Glutamine-free versus regular medium: TCA metabolites in spent medium of human DIPG XVII H3K27M cells

DIPG XVII is a paediatric diffuse intrinsic pontine glioma line with the histone H3K27M mutation. The cells were cultured in regular glutamine-containing medium or in glutamine-free medium, and the spent medium was analysed by GC-MS for TCA-cycle intermediates. Glutamine feeds the TCA cycle through glutamate and alpha-ketoglutarate, a route known as anaplerosis.

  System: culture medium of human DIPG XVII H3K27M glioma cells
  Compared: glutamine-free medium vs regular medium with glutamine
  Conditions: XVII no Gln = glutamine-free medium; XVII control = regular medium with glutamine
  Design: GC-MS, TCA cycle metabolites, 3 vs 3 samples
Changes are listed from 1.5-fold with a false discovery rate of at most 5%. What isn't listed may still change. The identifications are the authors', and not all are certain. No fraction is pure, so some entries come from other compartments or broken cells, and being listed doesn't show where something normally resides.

Of 11 compounds compared, none was higher and 7 lower in “XVII no Gln” than in “XVII control”.

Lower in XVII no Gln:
Glutamic acid: 7.3-fold; 2-Oxoglutaric acid: 2.9-fold; Malic acid: 2.8-fold; Succinic acid: 2.7-fold; Fumaric acid: 2.3-fold; 2-Hydroxyglutaric acid: 1.7-fold; Citric acid: 1.6-fold.

Glutamate shows the largest decrease, and alpha-ketoglutarate, malate, succinate, fumarate, 2-hydroxyglutarate and citrate are all moderately lower. This fits reduced flow of glutamine carbon into the TCA cycle.